Cavia porcellus Svil supervillin isoform X10

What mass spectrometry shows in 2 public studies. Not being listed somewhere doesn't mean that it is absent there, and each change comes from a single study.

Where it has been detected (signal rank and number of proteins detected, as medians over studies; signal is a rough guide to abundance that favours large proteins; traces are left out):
  sclera | no. 270 of 6100 (1 study)
  choroid | no. 660 of 6700 (1 study)

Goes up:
  left ventricle free wall of guinea pig hearts | aortic constriction plus isoproterenol heart failure vs sham control | 1.5× (n=4)

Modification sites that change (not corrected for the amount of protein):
  S1021 phosphorylation (XP_023420446.1): left ventricle free wall of guinea pig hearts | aortic constriction plus isoproterenol heart failure vs sham control | 1.5× higher (n=4)
  S1110 phosphorylation (XP_023420446.1): left ventricle free wall of guinea pig hearts | aortic constriction plus isoproterenol heart failure vs sham control | 1.6× higher (n=4)
  S1142 phosphorylation (XP_023420446.1): left ventricle free wall of guinea pig hearts | aortic constriction plus isoproterenol heart failure vs sham control | 1.8× higher (n=4)
  S301 phosphorylation (XP_023420446.1): left ventricle free wall of guinea pig hearts | aortic constriction plus isoproterenol heart failure vs sham control | 1.7× higher (n=4)
  S301 phosphorylation (XP_023420446.1): left ventricle free wall of guinea pig hearts | SB p38 inhibitor treatment vs no inhibitor, both in aortic constriction plus isoproterenol heart failure | 1.6× lower (n=4)
  S793 phosphorylation (XP_023420446.1): left ventricle free wall of guinea pig hearts | aortic constriction plus isoproterenol heart failure vs sham control | 1.3× higher (n=4)
  S937 phosphorylation (XP_023420446.1): left ventricle free wall of guinea pig hearts | aortic constriction plus isoproterenol heart failure vs sham control | 1.3× higher (n=4)